## fmt – Methionyl-tRNA formyltransferase in Pseudomonas aeruginosa

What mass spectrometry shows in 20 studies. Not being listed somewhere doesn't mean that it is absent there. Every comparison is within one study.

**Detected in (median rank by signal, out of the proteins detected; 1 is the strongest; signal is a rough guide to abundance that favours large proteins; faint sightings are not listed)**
- cultured cells (Pseudomonas aeruginosa with Pseudomonas phage phiKZ) | #760 of 3300 (1 study)
- cultured cells | #800 of 2800 (17 studies, middle half 520 to 960)
- intracellular in epithelial cells (Pseudomonas aeruginosa with Homo sapiens) | #1400 of 4200 (1 study)
- pellicle biofilm | #960 of 1800 (1 study)
- cultured cells (Pseudomonas aeruginosa with Pseudomonas phage WCHPA-P1) | #1700 of 3400 (1 study)

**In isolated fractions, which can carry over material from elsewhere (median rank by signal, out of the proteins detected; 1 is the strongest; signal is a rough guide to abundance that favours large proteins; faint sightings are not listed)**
- cultured cells, soluble fraction | #490 of 2200 (1 study)

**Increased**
- 3 h vs 1 h of growth — Pseudomonas aeruginosa PA14 liquid cultures — 1.7-fold (n=4)

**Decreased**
- carbenicillin (4 h) vs untreated 4 h control — Pseudomonas aeruginosa clinical isolate LESB58 grown in cation-adjusted Mueller-Hinton broth — 1.6-fold (n=4)
- 6 h vs 1 h of growth — Pseudomonas aeruginosa PA14 liquid cultures — 1.7-fold (n=4)
- 10 h vs 1 h of growth — Pseudomonas aeruginosa PA14 liquid cultures — 1.5-fold (n=4)